**CTBP2 C-terminal-binding protein 2, Chlorocebus sabaeus**

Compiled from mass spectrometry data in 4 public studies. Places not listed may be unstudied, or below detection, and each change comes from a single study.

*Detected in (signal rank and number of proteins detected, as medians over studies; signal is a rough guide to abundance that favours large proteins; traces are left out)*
- COS-7 cells | no. 1400 of 7900 (1 study)
- Vero E6 cells | no. 2000 of 5100 (2 studies, 1900 to 2200)
- Vero E6 cells (Chlorocebus sabaeus with Severe acute respiratory syndrome coronavirus 2) | no. 2100 of 4400 (3 studies, 1600 to 2300)